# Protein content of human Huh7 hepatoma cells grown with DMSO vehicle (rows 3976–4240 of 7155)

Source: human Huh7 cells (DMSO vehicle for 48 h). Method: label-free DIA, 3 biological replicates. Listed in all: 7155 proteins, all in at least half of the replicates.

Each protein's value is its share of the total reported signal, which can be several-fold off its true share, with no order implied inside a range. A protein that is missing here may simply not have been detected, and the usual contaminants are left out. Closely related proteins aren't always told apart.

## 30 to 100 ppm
gene	description
AAMP	Angio-associated migratory cell protein
ACAA2	3-ketoacyl-CoA thiolase, mitochondrial
AGO1	Protein argonaute-1
APP	Amyloid-beta precursor protein
ATG3	Ubiquitin-like-conjugating enzyme ATG3
ATR	Serine/threonine-protein kinase ATR
ATXN3	Ataxin-3
BCL9L	B-cell CLL/lymphoma 9-like protein
BPTF	Nucleosome-remodeling factor subunit BPTF
BROX	BRO1 domain-containing protein BROX
C1GALT1	Glycoprotein-N-acetylgalactosamine 3-beta-galactosyltransferase 1
C1orf174	UPF0688 protein C1orf174
CALB2	Calretinin
CBX2	Chromobox protein homolog 2
CBX4	E3 SUMO-protein ligase CBX4
CCDC43	Coiled-coil domain-containing protein 43
CCDC59	Thyroid transcription factor 1-associated protein 26
CCNH	Cyclin-H
CDK8	Cyclin-dependent kinase 8
CEP131	Centrosomal protein of 131 kDa
CHMP2B	Charged multivesicular body protein 2b
COMMD5	COMM domain-containing protein 5
COX11	Cytochrome c oxidase assembly protein COX11, mitochondrial
CRLF3	Cytokine receptor-like factor 3
CTCF	Transcriptional repressor CTCF
CTH	Cystathionine gamma-lyase
CTPS2	CTP synthase 2
CXorf38	Uncharacterized protein CXorf38
DDX51	ATP-dependent RNA helicase DDX51
DOCK1	Dedicator of cytokinesis protein 1
DOCK5	Dedicator of cytokinesis protein 5
DOCK9	Dedicator of cytokinesis protein 9
DPH1	2-(3-amino-3-carboxypropyl)histidine synthase subunit 1
EIF2AK4	eIF-2-alpha kinase GCN2
EIPR1	EARP and GARP complex-interacting protein 1
ELMO3	Engulfment and cell motility protein 3
ELP2	Elongator complex protein 2
EMC3	ER membrane protein complex subunit 3
EML3	Echinoderm microtubule-associated protein-like 3
EXOC2	Exocyst complex component 2
EXOC7	Exocyst complex component 7
FAM210A	Protein FAM210A
FAM234B	Protein FAM234B
FAM89A	Protein FAM89A
FBXO3	F-box only protein 3
FERMT1	Fermitin family homolog 1
GALM	Galactose mutarotase
GGA2	ADP-ribosylation factor-binding protein GGA2
GINS4	DNA replication complex GINS protein SLD5
GLB1L2	Beta-galactosidase-1-like protein 2
GLE1	mRNA export factor GLE1
GOLGA5	Golgin subfamily A member 5
GPAT4	Glycerol-3-phosphate acyltransferase 4
GPT2	Alanine aminotransferase 2
GTF2E2	Transcription initiation factor IIE subunit beta
GUSB	Beta-glucuronidase
HACL1	2-hydroxyacyl-CoA lyase 1
HDDC2	5'-deoxynucleotidase HDDC2
HID1	Protein HID1
HOMER3	Homer protein homolog 3
HSD17B8	(3R)-3-hydroxyacyl-CoA dehydrogenase
IBA57	Iron-sulfur cluster assembly factor IBA57, mitochondrial
INTS5	Integrator complex subunit 5
IRGQ	Immunity-related GTPase family Q protein
KATNB1	Katanin p80 WD40 repeat-containing subunit B1
KIF16B	Kinesin-like protein KIF16B
LIMD1	LIM domain-containing protein 1
LLGL2	LLGL scribble cell polarity complex component 2
LRRC8E	Volume-regulated anion channel subunit LRRC8E
LTV1	Protein LTV1 homolog
LUZP1	Leucine zipper protein 1
MAPK12	Mitogen-activated protein kinase 12
MED15	Mediator of RNA polymerase II transcription subunit 15
MED7	Mediator of RNA polymerase II transcription subunit 7
METTL5	rRNA N(6)-adenosine-methyltransferase METTL5
MLF2	Myeloid leukemia factor 2
MYO1E	Unconventional myosin-Ie
NAA20	N-alpha-acetyltransferase 20
NCOR1	Nuclear receptor corepressor 1
NOP53	Ribosome biogenesis protein NOP53
NT5C3B	7-methylguanosine phosphate-specific 5'-nucleotidase
NTMT1	N-terminal Xaa-Pro-Lys N-methyltransferase 1
NUDT16L1	Tudor-interacting repair regulator protein
ODR4	Protein odr-4 homolog
OGFOD3	2-oxoglutarate and iron-dependent oxygenase domain-containing protein 3
PALM	Paralemmin-1
PARP2	Poly [ADP-ribose] polymerase 2
PARP4	Protein mono-ADP-ribosyltransferase PARP4
PCYOX1L	Prenylcysteine oxidase 1-like
PHF2	Lysine-specific demethylase PHF2
PHF3	PHD finger protein 3
PLCG2	1-phosphatidylinositol 4,5-bisphosphate phosphodiesterase gamma-2
POLR2M	DNA-directed RNA polymerase II subunit GRINL1A, isoforms 4/5
POP7	Ribonuclease P protein subunit p20
PPOX	Protoporphyrinogen oxidase
PPP1R18	Phostensin
PTDSS2	Phosphatidylserine synthase 2
RABAC1	Prenylated Rab acceptor protein 1
RAI1	Retinoic acid-induced protein 1
RARS2	Probable arginine--tRNA ligase, mitochondrial
RBP7	Retinoid-binding protein 7
RCOR3	REST corepressor 3
RHOB	Rho-related GTP-binding protein RhoB
RIC8B	Chaperone Ric-8B
RNASEH1	Ribonuclease H1
RPUSD2	Pseudouridylate synthase RPUSD2
RUNX1	Runt-related transcription factor 1
RUSF1	RUS family member 1
SCLY	Selenocysteine lyase
SETX	Probable helicase senataxin
SHOC2	Leucine-rich repeat protein SHOC-2
SIPA1	Signal-induced proliferation-associated protein 1
SKIC3	Superkiller complex protein 3
SLC2A4RG	SLC2A4 regulator
SLC44A1	Choline transporter-like protein 1
SMARCAD1	SWI/SNF-related matrix-associated actin-dependent regulator of chromatin subfamily A containing DEAD/H box 1
SMG9	Nonsense-mediated mRNA decay factor SMG9
SORL1	Sortilin-related receptor
SPINT2	Kunitz-type protease inhibitor 2
SRP19	Signal recognition particle 19 kDa protein
SS18	Protein SSXT
STBD1	Starch-binding domain-containing protein 1
STX6	Syntaxin-6
STXBP1	Syntaxin-binding protein 1
SYNRG	Synergin gamma
TAF9	Transcription initiation factor TFIID subunit 9
TAMM41	Phosphatidate cytidylyltransferase, mitochondrial
TAP2	Antigen peptide transporter 2
TBK1	Serine/threonine-protein kinase TBK1
TCAF1	TRPM8 channel-associated factor 1
TFB2M	Dimethyladenosine transferase 2, mitochondrial
TFIP11	Tuftelin-interacting protein 11
THNSL1	Threonine synthase-like 1
TM9SF1	Transmembrane 9 superfamily member 1
TMEM230	Transmembrane protein 230
TMEM97	Sigma intracellular receptor 2
TMTC3	Protein O-mannosyl-transferase TMTC3
TOM1L1	TOM1-like protein 1
TSPAN13	Tetraspanin-13
UBA5	Ubiquitin-like modifier-activating enzyme 5
UBQLN4	Ubiquilin-4
UBR1	E3 ubiquitin-protein ligase UBR1
UBR2	E3 ubiquitin-protein ligase UBR2
USP19	Ubiquitin carboxyl-terminal hydrolase 19
VANGL1	Vang-like protein 1
VMA12	Vacuolar ATPase assembly protein VMA12
WIPI2	WD repeat domain phosphoinositide-interacting protein 2
YIF1A	Protein YIF1A
ZDHHC20	Palmitoyltransferase ZDHHC20
ZNF593	Zinc finger protein 593

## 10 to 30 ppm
gene	protein_name
ACTR8	Actin-related protein 8
ADAM15	Disintegrin and metalloproteinase domain-containing protein 15
AFG2B	ATPase family gene 2 protein homolog B
ANKRD40	Ankyrin repeat domain-containing protein 40
ANKZF1	tRNA endonuclease ANKZF1
AP4E1	AP-4 complex subunit epsilon-1
AVL9	Late secretory pathway protein AVL9 homolog
BECN1	Beclin-1
BET1	BET1 homolog
BOD1L1	Biorientation of chromosomes in cell division protein 1-like 1
BRD1	Bromodomain-containing protein 1
BRD3	Bromodomain-containing protein 3
C12orf57	Protein C10
C1orf226	Uncharacterized protein C1orf226
CC2D1A	Coiled-coil and C2 domain-containing protein 1A
CCDC25	Coiled-coil domain-containing protein 25
CDK11B	Cyclin-dependent kinase 11B
CDKN1A	Cyclin-dependent kinase inhibitor 1
CDKN2AIP	CDKN2A-interacting protein
CLDN3	Claudin-3
COG5	Conserved oligomeric Golgi complex subunit 5
COMMD2	COMM domain-containing protein 2
CPNE7	Copine-7
CPVL	Probable serine carboxypeptidase CPVL
CREBBP	CREB-binding protein
DKK1	Dickkopf-related protein 1
DNAJC13	DnaJ homolog subfamily C member 13
DNAJC5	DnaJ homolog subfamily C member 5
DOHH	Deoxyhypusine hydroxylase
DPH5	Diphthine methyl ester synthase
DUSP3	Dual specificity protein phosphatase 3
EIF1B	Eukaryotic translation initiation factor 1b
EMC10	ER membrane protein complex subunit 10
ENOSF1	Mitochondrial enolase superfamily member 1
EXOG	Nuclease EXOG, mitochondrial
FADD	FAS-associated death domain protein
FAM219A	Protein FAM219A
FAM241B	Protein FAM241B
FBXL18	F-box/LRR-repeat protein 18
FLOT1	Flotillin-1
GID8	Glucose-induced degradation protein 8 homolog
GNG7	Guanine nucleotide-binding protein G(I)/G(S)/G(O) subunit gamma-7
GSTZ1	Maleylacetoacetate isomerase
GTF2H2	General transcription factor IIH subunit 2
HERC4	Probable E3 ubiquitin-protein ligase HERC4
ING5	Inhibitor of growth protein 5
INO80C	INO80 complex subunit C
INTS13	Integrator complex subunit 13
ITPR2	Inositol 1,4,5-trisphosphate-gated calcium channel ITPR2
KANK2	KN motif and ankyrin repeat domain-containing protein 2
KIAA1143	Uncharacterized protein KIAA1143
KIF23	Kinesin-like protein KIF23
KNOP1	Lysine-rich nucleolar protein 1
MBD1	Methyl-CpG-binding domain protein 1
MED13L	Mediator of RNA polymerase II transcription subunit 13-like
MED23	Mediator of RNA polymerase II transcription subunit 23
MED8	Mediator of RNA polymerase II transcription subunit 8
MIER1	Mesoderm induction early response protein 1
MIS12	Protein MIS12 homolog
MMGT1	ER membrane protein complex subunit 5
MRTFB	Myocardin-related transcription factor B
NAB2	NGFI-A-binding protein 2
NCDN	Neurochondrin
NOTCH1	Neurogenic locus notch homolog protein 1
NOTCH3	Neurogenic locus notch homolog protein 3
NR2C2AP	Nuclear receptor 2C2-associated protein
OSBPL11	Oxysterol-binding protein-related protein 11
PALM2AKAP2	PALM2-AKAP2 fusion protein
PIK3C3	Phosphatidylinositol 3-kinase catalytic subunit type 3
PLCG1	1-phosphatidylinositol 4,5-bisphosphate phosphodiesterase gamma-1
PLK1	Serine/threonine-protein kinase PLK1
PNISR	Arginine/serine-rich protein PNISR
PUSL1	tRNA pseudouridine synthase-like 1
QPCTL	Glutaminyl-peptide cyclotransferase-like protein
QRICH1	Transcriptional regulator QRICH1
RAB27A	Ras-related protein Rab-27A
RABL3	Rab-like protein 3
RBM6	RNA-binding protein 6
REEP4	Receptor expression-enhancing protein 4
SCAF11	Protein SCAF11
SDC1	Syndecan-1
SELENOF	Selenoprotein F
SELENOT	Thioredoxin reductase-like selenoprotein T
SENP3	Sentrin-specific protease 3
SETD3	Actin-histidine N-methyltransferase
SIPA1L3	Signal-induced proliferation-associated 1-like protein 3
SLC25A33	Solute carrier family 25 member 33
SLC37A4	Glucose-6-phosphate exchanger SLC37A4
SLC7A1	High affinity cationic amino acid transporter 1
SMC6	Structural maintenance of chromosomes protein 6
SNX18	Sorting nexin-18
SP100	Nuclear autoantigen Sp-100
SUMF1	Formylglycine-generating enzyme
TACSTD2	Tumor-associated calcium signal transducer 2
TBC1D10A	TBC1 domain family member 10A
TDP2	Tyrosyl-DNA phosphodiesterase 2
THOC6	THO complex subunit 6
TMEM237	Transmembrane protein 237
TOR1B	Torsin-1B
TPRKB	EKC/KEOPS complex subunit TPRKB
TRABD	TraB domain-containing protein
TRAPPC2L	Trafficking protein particle complex subunit 2-like protein
TSC2	Tuberin
TTI1	TELO2-interacting protein 1 homolog
USP13	Ubiquitin carboxyl-terminal hydrolase 13
USP36	Ubiquitin carboxyl-terminal hydrolase 36
VPS16	Vacuolar protein sorting-associated protein 16 homolog
VPS26B	Vacuolar protein sorting-associated protein 26B
VPS72	Vacuolar protein sorting-associated protein 72 homolog
VRK2	Serine/threonine-protein kinase VRK2
VTI1A	Vesicle transport through interaction with t-SNAREs homolog 1A
WAC	WW domain-containing adapter protein with coiled-coil
WWC1	Protein KIBRA
YRDC	Threonylcarbamoyl-AMP synthase
ZC3H7B	Zinc finger CCCH domain-containing protein 7B